# Tp63 Tumor protein 63 in Mus musculus

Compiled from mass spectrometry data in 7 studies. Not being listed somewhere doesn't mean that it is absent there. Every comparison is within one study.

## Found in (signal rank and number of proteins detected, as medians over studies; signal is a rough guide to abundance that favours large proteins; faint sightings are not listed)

* cortical thymic epithelial cells; rank 1200 of 2900 (1 study)
* paw skin; rank 2500 of 6900 (2 studies, 2200 to 2700)
* mini-oocytes; rank 3700 of 6000 (1 study)
* anterior presomitic mesoderm; rank 4500 of 7800 (1 study)
* thymus; rank 4900 of 8000 (1 study)
* somites; rank 4900 of 7800 (1 study)
* posterior presomitic mesoderm; rank 5400 of 7800 (1 study)

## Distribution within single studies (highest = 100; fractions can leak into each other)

* paw skin 100

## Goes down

* postnatal day 5 vs day 2, in oocytes isolated from mouse ovaries: 3.5-fold (n=6)